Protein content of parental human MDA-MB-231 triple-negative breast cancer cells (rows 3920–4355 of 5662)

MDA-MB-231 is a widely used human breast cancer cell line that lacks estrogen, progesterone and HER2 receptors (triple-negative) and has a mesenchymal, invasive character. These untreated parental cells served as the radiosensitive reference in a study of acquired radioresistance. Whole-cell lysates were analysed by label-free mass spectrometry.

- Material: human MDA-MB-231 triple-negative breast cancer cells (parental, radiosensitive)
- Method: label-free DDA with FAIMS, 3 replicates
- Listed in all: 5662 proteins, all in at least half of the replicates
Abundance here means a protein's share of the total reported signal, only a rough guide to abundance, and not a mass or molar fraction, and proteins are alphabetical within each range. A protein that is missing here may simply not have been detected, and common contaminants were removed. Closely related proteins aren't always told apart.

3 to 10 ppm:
gene	protein name
ABCB10	ATP-binding cassette sub-family B member 10, mitochondrial
ABL2	Tyrosine-protein kinase ABL2
ACAP2	Arf-GAP with coiled-coil, ANK repeat and PH domain-containing protein 2
ACP6	Lysophosphatidic acid phosphatase type 6
ACSS2	Acetyl-coenzyme A synthetase, cytoplasmic
ACTN3	Alpha-actinin-3
ADAM15	Disintegrin and metalloproteinase domain-containing protein 15
ADAM8	Disintegrin and metalloproteinase domain-containing protein 8
ADD3	Gamma-adducin
AFAP1	Actin filament-associated protein 1
AGAP3	Arf-GAP with GTPase, ANK repeat and PH domain-containing protein 3
AGFG2	Arf-GAP domain and FG repeat-containing protein 2
AGPAT1	1-acyl-sn-glycerol-3-phosphate acyltransferase alpha
AGTRAP	Type-1 angiotensin II receptor-associated protein
AKAP10	A-kinase anchor protein 10, mitochondrial
AKT1S1	Proline-rich AKT1 substrate 1
ALKBH2	DNA oxidative demethylase ALKBH2
ANAPC10	Anaphase-promoting complex subunit 10
ANAPC4	Anaphase-promoting complex subunit 4
ANK1	Ankyrin-1
ANKHD1	Ankyrin repeat and KH domain-containing protein 1
ANKRD52	Serine/threonine-protein phosphatase 6 regulatory ankyrin repeat subunit C
ANKZF1	tRNA endonuclease ANKZF1
ANTXR2	Anthrax toxin receptor 2
ARFGEF1	Brefeldin A-inhibited guanine nucleotide-exchange protein 1
ARHGAP45	Rho GTPase-activating protein 45
ARID2	AT-rich interactive domain-containing protein 2
ARID4B	AT-rich interactive domain-containing protein 4B
ARMC1	Armadillo repeat-containing protein 1
ARMCX1	Armadillo repeat-containing X-linked protein 1
ARMCX2	Armadillo repeat-containing X-linked protein 2
ARPIN	Arpin
ASCC2	Activating signal cointegrator 1 complex subunit 2
ASL	Argininosuccinate lyase
ATF2	Cyclic AMP-dependent transcription factor ATF-2
ATF7IP	Activating transcription factor 7-interacting protein 1
ATG2A	Autophagy-related protein 2 homolog A
ATG5	Autophagy protein 5
ATG7	Ubiquitin-like modifier-activating enzyme ATG7
ATG9A	Autophagy-related protein 9A
ATN1	Atrophin-1
ATP6AP1	V-type proton ATPase subunit S1
ATPAF1	ATP synthase mitochondrial F1 complex assembly factor 1
B4GALT1	Beta-1,4-galactosyltransferase 1
BAIAP2L1	BAR/IMD domain-containing adapter protein 2-like 1
BAZ2A	Bromodomain adjacent to zinc finger domain protein 2A
BCL2L1	Bcl-2-like protein 1
BCS1L	Mitochondrial chaperone BCS1
BECN1	Beclin-1
BLOC1S1	Biogenesis of lysosome-related organelles complex 1 subunit 1
BLOC1S5	Biogenesis of lysosome-related organelles complex 1 subunit 5
BRD3	Bromodomain-containing protein 3
BRD9	Bromodomain-containing protein 9
C2CD2L	Phospholipid transfer protein C2CD2L
C2orf76	UPF0538 protein C2orf76
C4A	Complement C4-A
CASK	Peripheral plasma membrane protein CASK
CASKIN2	Caskin-2
CASP2	Caspase-2
CAV2	Caveolin-2
CAVIN2	Caveolae-associated protein 2
CBX8	Chromobox protein homolog 8
CCDC88A	Girdin
CD40	Tumor necrosis factor receptor superfamily member 5
CDC26	Anaphase-promoting complex subunit CDC26
CDC34	Ubiquitin-conjugating enzyme E2 R1
CDC42BPA	Serine/threonine-protein kinase MRCK alpha
CDC42EP2	Cdc42 effector protein 2
CDC42EP3	Cdc42 effector protein 3
CDS2	Phosphatidate cytidylyltransferase 2
CEP44	Centrosomal protein of 44 kDa
CHTF8	Chromosome transmission fidelity protein 8 homolog
CHTOP	Chromatin target of PRMT1 protein
CLCN7	H(+)/Cl(-) exchange transporter 7
CLNS1A	Methylosome subunit pICln
CMTM3	CKLF-like MARVEL transmembrane domain-containing protein 3
COA7	Cytochrome c oxidase assembly factor 7
COQ8A	Atypical kinase COQ8A, mitochondrial
CORO1A	Coronin-1A
COX11	Cytochrome c oxidase assembly protein COX11, mitochondrial
COX16	Cytochrome c oxidase assembly protein COX16 homolog, mitochondrial
COX20	Cytochrome c oxidase assembly protein COX20, mitochondrial
COX5B	Cytochrome c oxidase subunit 5B, mitochondrial
CPSF1	Cleavage and polyadenylation specificity factor subunit 1
CPSF4	Cleavage and polyadenylation specificity factor subunit 4
CRTC1	CREB-regulated transcription coactivator 1
CRYBG3	Very large A-kinase anchor protein
CSNK1D	Casein kinase I isoform delta
CSNK1E	Casein kinase I isoform epsilon
CTDSPL2	CTD small phosphatase-like protein 2
CUEDC2	CUE domain-containing protein 2
CXorf38	Uncharacterized protein CXorf38
CYBC1	Cytochrome b-245 chaperone 1
DAB2	Disabled homolog 2
DAGLB	Diacylglycerol lipase-beta
DCAF16	DDB1- and CUL4-associated factor 16
DCAF8	DDB1- and CUL4-associated factor 8
DDHD1	Phospholipase DDHD1
DDX28	Probable ATP-dependent RNA helicase DDX28
DDX50	ATP-dependent RNA helicase DDX50
DHRS7	Dehydrogenase/reductase SDR family member 7
DHRS7B	Dehydrogenase/reductase SDR family member 7B
DNAJB14	DnaJ homolog subfamily B member 14
DNAJB4	DnaJ homolog subfamily B member 4
DOCK1	Dedicator of cytokinesis protein 1
DOCK4	Dedicator of cytokinesis protein 4
DOP1B	Protein DOP1B
DUSP23	Dual specificity protein phosphatase 23
DYNLRB1	Dynein light chain roadblock-type 1
EAF1	ELL-associated factor 1
EDRF1	Erythroid differentiation-related factor 1
EEF1AKMT4-ECE2	EEF1AKMT4-ECE2 readthrough transcript protein
EEFSEC	Selenocysteine-specific elongation factor
EI24	Etoposide-induced protein 2.4 homolog
EIF5A2	Eukaryotic translation initiation factor 5A-2
ELOC	Elongin-C
EML2	Echinoderm microtubule-associated protein-like 2
ENOSF1	Mitochondrial enolase superfamily member 1
EPB41L1	Band 4.1-like protein 1
EPDR1	Mammalian ependymin-related protein 1
EPG5	Ectopic P granules protein 5 homolog
EPS15	Epidermal growth factor receptor substrate 15
ERGIC2	Endoplasmic reticulum-Golgi intermediate compartment protein 2
ERH	Enhancer of rudimentary homolog
ERI3	ERI1 exoribonuclease 3
ERRFI1	ERBB receptor feedback inhibitor 1
EVL	Ena/VASP-like protein
EVPL	Envoplakin
EXOC6	Exocyst complex component 6
EXT2	Exostosin-2
F2RL1	Proteinase-activated receptor 2
FAIM	Fas apoptotic inhibitory molecule 1
FAM107B	Protein FAM107B
FKBP15	FK506-binding protein 15
FKBP7	Peptidyl-prolyl cis-trans isomerase FKBP7
FLOT1	Flotillin-1
FMC1	Protein FMC1 homolog
FNBP1L	Formin-binding protein 1-like
FRMD6	FERM domain-containing protein 6
FST	Follistatin
FYCO1	FYVE and coiled-coil domain-containing protein 1
GAK	Cyclin-G-associated kinase
GAN	Gigaxonin
GGA1	ADP-ribosylation factor-binding protein GGA1
GGA2	ADP-ribosylation factor-binding protein GGA2
GGA3	ADP-ribosylation factor-binding protein GGA3
GGCX	Vitamin K-dependent gamma-carboxylase
GLA	Alpha-galactosidase A
GLRX	Glutaredoxin-1
GNAI1	Guanine nucleotide-binding protein G(i) subunit alpha-1
GNB1L	Guanine nucleotide-binding protein subunit beta-like protein 1
GNL3L	Guanine nucleotide-binding protein-like 3-like protein
GNPAT	Dihydroxyacetone phosphate acyltransferase
GOLT1B	Vesicle transport protein GOT1B
GPATCH1	G patch domain-containing protein 1
GPR107	Protein GPR107
GPT2	Alanine aminotransferase 2
GPX8	Probable glutathione peroxidase 8
GTF2H1	General transcription factor IIH subunit 1
GTF3C2	General transcription factor 3C polypeptide 2
GUSB	Beta-glucuronidase
GXYLT1	Glucoside xylosyltransferase 1
HAUS5	HAUS augmin-like complex subunit 5
HIF1AN	Hypoxia-inducible factor 1-alpha inhibitor
HIKESHI	Protein Hikeshi
HLA-B	HLA class I histocompatibility antigen, B alpha chain
HPS6	BLOC-2 complex member HPS6
HRAS	GTPase HRas
HSDL1	Inactive hydroxysteroid dehydrogenase-like protein 1
HSPA2	Heat shock-related 70 kDa protein 2
IFRD1	Interferon-related developmental regulator 1
INTS12	Integrator complex subunit 12
INTS14	Integrator complex subunit 14
INTS2	Integrator complex subunit 2
INTS9	Integrator complex subunit 9
IQSEC2	IQ motif and SEC7 domain-containing protein 2
IREB2	Iron-responsive element-binding protein 2
ITPRIP	Inositol 1,4,5-trisphosphate receptor-interacting protein
JAG1	Protein jagged-1
JUND	Transcription factor JunD
KAT6A	Histone acetyltransferase KAT6A
KHDRBS3	KH domain-containing, RNA-binding, signal transduction-associated protein 3
KIAA0586	Protein TALPID3
KISS1	Metastasis-suppressor KiSS-1
KLF16	Krueppel-like factor 16
L2HGDH	L-2-hydroxyglutarate dehydrogenase, mitochondrial
LAMP2	Lysosome-associated membrane glycoprotein 2
LAMTOR1	Ragulator complex protein LAMTOR1
LCMT1	Leucine carboxyl methyltransferase 1
LIX1L	LIX1-like protein
LLPH	Protein LLP homolog
LRR1	Leucine-rich repeat protein 1
LRRC20	Leucine-rich repeat-containing protein 20
LRRC8A	Volume-regulated anion channel subunit LRRC8A
LRRC8E	Volume-regulated anion channel subunit LRRC8E
LTN1	E3 ubiquitin-protein ligase listerin
LY6K	Lymphocyte antigen 6K
LYPLA2	Acyl-protein thioesterase 2
MBD1	Methyl-CpG-binding domain protein 1
MECP2	Methyl-CpG-binding protein 2
MED12	Mediator of RNA polymerase II transcription subunit 12
MED16	Mediator of RNA polymerase II transcription subunit 16
MED24	Mediator of RNA polymerase II transcription subunit 24
MELK	Maternal embryonic leucine zipper kinase
MFF	Mitochondrial fission factor
MFSD1	Lysosomal dipeptide transporter MFSD1
MGA	MAX gene-associated protein
MGST3	Glutathione S-transferase 3, mitochondrial
MICA	MHC class I polypeptide-related sequence A
MIEF1	Mitochondrial ribosome and complex I assembly factor AltMIEF1
MLPH	Melanophilin
MLST8	Target of rapamycin complex subunit LST8
MOCS3	Adenylyltransferase and sulfurtransferase MOCS3
MRPL52	Large ribosomal subunit protein mL52
MRPS11	Small ribosomal subunit protein uS11m
MRPS24	Small ribosomal subunit protein uS3m
MSH3	DNA mismatch repair protein Msh3
MT-ND4	NADH-ubiquinone oxidoreductase chain 4
MT-ND5	NADH-ubiquinone oxidoreductase chain 5
MTA3	Metastasis-associated protein MTA3
MTG1	Mitochondrial ribosome-associated GTPase 1
MTHFS	5-formyltetrahydrofolate cyclo-ligase
MTMR12	Myotubularin-related protein 12
MTMR2	Phosphatidylinositol-3,5-bisphosphate 3-phosphatase MTMR2
MTSS2	Protein MTSS 2
MYCBP2	E3 ubiquitin-protein ligase MYCBP2
MYH14	Myosin-14
MYO1E	Unconventional myosin-Ie
MZT2B	Mitotic-spindle organizing protein 2B
NAA16	N-alpha-acetyltransferase 16, NatA auxiliary subunit
NAA40	N-alpha-acetyltransferase 40
NABP2	SOSS complex subunit B1
NARS2	Asparaginyl-tRNA synthetase
NBDY	Negative regulator of P-body association
NCOA7	Nuclear receptor coactivator 7
NDUFA5	NADH dehydrogenase [ubiquinone] 1 alpha subcomplex subunit 5
NDUFAF1	Complex I intermediate-associated protein 30, mitochondrial
NDUFB3	NADH dehydrogenase [ubiquinone] 1 beta subcomplex subunit 3
NIPSNAP1	Protein NipSnap homolog 1
NIPSNAP2	Protein NipSnap homolog 2
NOC2L	Nucleolar complex protein 2 homolog
NOC4L	Nucleolar complex protein 4 homolog
NOL7	U3 small nucleolar RNA-associated protein NOL7
NOM1	Nucleolar MIF4G domain-containing protein 1
NOP9	Nucleolar protein 9
NQO2	Ribosyldihydronicotinamide dehydrogenase [quinone]
NR2C2	Nuclear receptor subfamily 2 group C member 2
NT5C3B	7-methylguanosine phosphate-specific 5'-nucleotidase
NUDT15	Nucleotide triphosphate diphosphatase NUDT15
NUFIP1	FMR1-interacting protein NUFIP1
NUMBL	Numb-like protein
NUTF2	Nuclear transport factor 2
OBSL1	Obscurin-like protein 1
OR13G1	Olfactory receptor 13G1
OTUD5	OTU domain-containing protein 5
P4HA2	Prolyl 4-hydroxylase subunit alpha-2
PAAF1	Proteasomal ATPase-associated factor 1
PACC1	Proton-activated chloride channel
PAK1	Serine/threonine-protein kinase PAK 1
PANK2	Pantothenate kinase 2, mitochondrial
PARD6B	Partitioning defective 6 homolog beta
PCBD2	Pterin-4-alpha-carbinolamine dehydratase 2
PDCD2L	Programmed cell death protein 2-like
PDCD6	Programmed cell death protein 6
PELP1	Proline-, glutamic acid- and leucine-rich protein 1
PEX6	Peroxisomal ATPase PEX6
PGM5	Phosphoglucomutase-like protein 5
PHACTR4	Phosphatase and actin regulator 4
PI4KA	Phosphatidylinositol 4-kinase alpha
PIP5K1A	Phosphatidylinositol 4-phosphate 5-kinase type-1 alpha
PKP4	Plakophilin-4
PLAU	Urokinase-type plasminogen activator
PLGRKT	Plasminogen receptor (KT)
PNPLA6	Patatin-like phospholipase domain-containing protein 6
POGLUT1	Protein O-glucosyltransferase 1
POLR2G	DNA-directed RNA polymerase II subunit RPB7
POLR3D	DNA-directed RNA polymerase III subunit RPC4
POLR3G	DNA-directed RNA polymerase III subunit RPC7
POLR3K	DNA-directed RNA polymerase III subunit RPC10
POM121	Nuclear envelope pore membrane protein POM 121
POP4	Ribonuclease P protein subunit p29
PPIG	Peptidyl-prolyl cis-trans isomerase G
PPP1R21	Protein phosphatase 1 regulatory subunit 21
PRCP	Lysosomal Pro-X carboxypeptidase
PRTFDC1	Phosphoribosyltransferase domain-containing protein 1
PSMB9	Proteasome subunit beta type-9
PSMC3IP	Homologous-pairing protein 2 homolog
PTCD1	Pentatricopeptide repeat-containing protein 1, mitochondrial
PTEN	Phosphatidylinositol 3,4,5-trisphosphate 3-phosphatase and dual-specificity protein phosphatase PTEN
PTMS	Parathymosin
PTPRJ	Receptor-type tyrosine-protein phosphatase eta
QPCTL	Glutaminyl-peptide cyclotransferase-like protein
QRSL1	Glutamyl-tRNA(Gln) amidotransferase subunit A, mitochondrial
QTRT2	Queuine tRNA-ribosyltransferase accessory subunit 2
RAB22A	Ras-related protein Rab-22A
RAB4A	Ras-related protein Rab-4A
RABIF	Guanine nucleotide exchange factor MSS4
RAD51	DNA repair protein RAD51 homolog 1
RAI1	Retinoic acid-induced protein 1
RANBP10	Ran-binding protein 10
RASA1	Ras GTPase-activating protein 1
RCOR3	REST corepressor 3
RETREG3	Reticulophagy regulator 3
RIGI	Antiviral innate immune response receptor RIG-I
RIPOR1	Rho family-interacting cell polarization regulator 1
RLIM	E3 ubiquitin-protein ligase RLIM
RMC1	Regulator of MON1-CCZ1 complex
RMND5A	E3 ubiquitin-protein transferase RMND5A
RNF213	E3 ubiquitin-protein ligase RNF213
ROMO1	Reactive oxygen species modulator 1
RPAIN	RPA-interacting protein
RPL22L1	Ribosomal protein eL22-like
RPP14	Ribonuclease P protein subunit p14
RPP38	Ribonuclease P protein subunit p38
RPS6KB1	Ribosomal protein S6 kinase beta-1
RRAGA	Ras-related GTP-binding protein A
RRN3	RNA polymerase I-specific transcription initiation factor RRN3
RRP1	Ribosomal RNA processing protein 1 homolog A
RTN4IP1	NAD(P)H oxidoreductase RTN4IP1, mitochondrial
RUNX2	Runt-related transcription factor 2
S100A8	Protein S100-A8
SAMD4B	Protein Smaug homolog 2
SAP130	Histone deacetylase complex subunit SAP130
SAV1	Protein salvador homolog 1
SCARB2	Lysosome membrane protein 2
SDSL	Serine dehydratase-like
SEC11C	Signal peptidase complex catalytic subunit SEC11C
SEC14L1	SEC14-like protein 1
SEPTIN4	Septin-4
SERINC1	Serine incorporator 1
SH3RF1	E3 ubiquitin-protein ligase SH3RF1
SIGLEC1	Sialoadhesin
SIGMAR1	Sigma non-opioid intracellular receptor 1
SIPA1L3	Signal-induced proliferation-associated 1-like protein 3
SIRT6	NAD-dependent protein deacylase sirtuin-6
SKA1	SKA complex subunit 1
SLC25A20	Mitochondrial carnitine/acylcarnitine carrier protein
SLC25A32	Solute carrier family 25 member 32
SLC30A1	Proton-coupled zinc antiporter SLC30A1
SLC4A7	Sodium bicarbonate cotransporter 3
SMAD2	Mothers against decapentaplegic homolog 2
SNAPC1	snRNA-activating protein complex subunit 1
SNUPN	Snurportin-1
SNX18	Sorting nexin-18
SNX4	Sorting nexin-4
SORBS3	Vinexin
SOX9	Transcription factor SOX-9
SRSF4	Serine/arginine-rich splicing factor 4
STAT6	Signal transducer and activator of transcription 6
STEAP3	Metalloreductase STEAP3
STRBP	Spermatid perinuclear RNA-binding protein
STX16	Syntaxin-16
STX8	Syntaxin-8
SURF1	Surfeit locus protein 1
SURF6	Surfeit locus protein 6
SVIP	Small VCP/p97-interacting protein
SYF2	Pre-mRNA-splicing factor SYF2
SYNPO	Synaptopodin
TAB2	TGF-beta-activated kinase 1 and MAP3K7-binding protein 2
TADA3	Transcriptional adapter 3
TAF10	Transcription initiation factor TFIID subunit 10
TAF8	Transcription initiation factor TFIID subunit 8
TAF9	Transcription initiation factor TFIID subunit 9
TARS2	Threonine--tRNA ligase, mitochondrial
TBC1D22A	TBC1 domain family member 22A
TBPL2	TATA box-binding protein-like 2
TDRD3	Tudor domain-containing protein 3
TEAD4	Transcriptional enhancer factor TEF-3
TEX30	Testis-expressed protein 30
TFAP4	Transcription factor AP-4
TGFBR2	TGF-beta receptor type-2
THAP12	52 kDa repressor of the inhibitor of the protein kinase
THOC1	THO complex subunit 1
TLE3	Transducin-like enhancer protein 3
TMBIM6	Bax inhibitor 1
TMEM160	Transmembrane protein 160
TMEM164	Transmembrane protein 164
TMEM209	Transmembrane protein 209
TMEM87B	Transmembrane protein 87B
TMEM9	Proton-transporting V-type ATPase complex assembly regulator TMEM9
TNFAIP2	Tumor necrosis factor alpha-induced protein 2
TNFRSF10A	Tumor necrosis factor receptor superfamily member 10A
TNRC6A	Trinucleotide repeat-containing gene 6A protein
TNS1	Tensin-1
TOMM5	Mitochondrial import receptor subunit TOM5 homolog
TOP3B	DNA topoisomerase 3-beta-1
TPBG	Trophoblast glycoprotein
TPM2	Tropomyosin beta chain
TRABD	TraB domain-containing protein
TRAPPC12	Trafficking protein particle complex subunit 12
TRAPPC13	Trafficking protein particle complex subunit 13
TRAPPC5	Trafficking protein particle complex subunit 5
TRAPPC8	Trafficking protein particle complex subunit 8
TRMT2B	tRNA (uracil-5-)-methyltransferase homolog B
TSC2	Tuberin
TSC22D2	TSC22 domain family protein 2
TSEN54	tRNA-splicing endonuclease subunit Sen54
TTC5	Tetratricopeptide repeat protein 5
TUBGCP4	Gamma-tubulin complex component 4
TYW3	tRNA wybutosine-synthesizing protein 3 homolog
UBE2J1	Ubiquitin-conjugating enzyme E2 J1
UBE2L6	Ubiquitin/ISG15-conjugating enzyme E2 L6
UCHL3	Ubiquitin carboxyl-terminal hydrolase isozyme L3
UGT8	2-hydroxyacylsphingosine 1-beta-galactosyltransferase
UHRF2	E3 ubiquitin-protein ligase UHRF2
UQCC2	Ubiquinol-cytochrome c reductase complex assembly factor 2
USP1	Ubiquitin carboxyl-terminal hydrolase 1
USP16	Ubiquitin carboxyl-terminal hydrolase 16
USP28	Ubiquitin carboxyl-terminal hydrolase 28
USP32	Ubiquitin carboxyl-terminal hydrolase 32
VEZF1	Vascular endothelial zinc finger 1
VMA12	Vacuolar ATPase assembly protein VMA12
VPS13A	Intermembrane lipid transfer protein VPS13A
VPS52	Vacuolar protein sorting-associated protein 52 homolog
WASF1	Actin-binding protein WASF1
WASHC5	WASH complex subunit 5
WDFY1	WD repeat and FYVE domain-containing protein 1
WDR45	WD repeat domain phosphoinositide-interacting protein 4
WDR45B	WD repeat domain phosphoinositide-interacting protein 3
WDR55	WD repeat-containing protein 55
WDR62	WD repeat-containing protein 62
WDR76	WD repeat-containing protein 76
WLS	Protein wntless homolog
WWP2	NEDD4-like E3 ubiquitin-protein ligase WWP2
XIAP	E3 ubiquitin-protein ligase XIAP
XRN1	5'-3' exoribonuclease 1
YOD1	Ubiquitin thioesterase OTU1
ZBTB7A	Zinc finger and BTB domain-containing protein 7A
ZMAT2	Zinc finger matrin-type protein 2
ZMIZ2	Zinc finger MIZ domain-containing protein 2
ZMYM3	Zinc finger MYM-type protein 3
ZNF281	Zinc finger protein 281
ZNF511	Zinc finger protein 511
ZNF830	Zinc finger protein 830
ZNFX1	NFX1-type zinc finger-containing protein 1
ZPR1	Zinc finger protein ZPR1